Equus caballus ARPC2 Arp2/3 complex 34 kDa subunit

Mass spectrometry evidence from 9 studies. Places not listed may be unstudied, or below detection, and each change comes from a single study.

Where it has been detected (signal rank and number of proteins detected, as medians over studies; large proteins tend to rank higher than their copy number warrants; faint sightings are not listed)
- myofibroblasts — rank 550 of 3200 (1 study)
- right atrium — rank 640 of 3900 (2 studies, 540 to 740)
- left atrium — rank 620 of 3100 (3 studies, 500 to 1000)
- superficial digital flexor tendon — rank 770 of 4600 (1 study)
- endometrium — rank 530 of 2000 (1 study)
- common digital extensor tendon — rank 730 of 3800 (1 study)
- right ventricle — rank 820 of 4600 (1 study)
- deep digital flexor tendon — rank 830 of 3900 (1 study)
- left ventricle — rank 820 of 3600 (2 studies, 620 to 1000)
- yolk sac fluid — rank 430 of 660 (1 study)
- articular cartilage — rank 980 of 3000 (1 study)
- dental pulp — rank 550 of 880 (1 study)